Title: Tyr-Tyr

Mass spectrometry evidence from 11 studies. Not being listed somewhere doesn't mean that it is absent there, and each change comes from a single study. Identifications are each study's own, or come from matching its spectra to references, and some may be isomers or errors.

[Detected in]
* head (Drosophila melanogaster) | 1 study
* PLC cells (Homo sapiens) | 1 study
* jejunum lumen (Homo sapiens) | 1 study
* feces (Homo sapiens) | 1 study
* hindgut (Kyphosus hawaiiensis) | 1 study
* feces (Mus musculus) | 1 study
* cultured cells (Penicillium glabrum) | 1 study
* cultured cells (Veillonella parvula) | 1 study
* vinegar (microbial community) | 1 study
* small intestine lumen (microbial community with Homo sapiens) | 1 study
* stool (microbial community with Homo sapiens) | 1 study
* feces (microbial community with Homo sapiens) | 1 study

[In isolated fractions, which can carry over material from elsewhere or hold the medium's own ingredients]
* cultured cells, culture medium (Veillonella parvula) | 1 study

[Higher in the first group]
* age 2 months vs birth, in feces of infants and young children: 4.3x (n=40)
* age 6 months vs birth, in feces of infants and young children: 3.8x (n=40)

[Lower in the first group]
* 48 h vs 6 h of growth in Mega medium, in anaerobic liquid cultures of Fusobacterium nucleatum (cells and medium): 3.4x (n=3)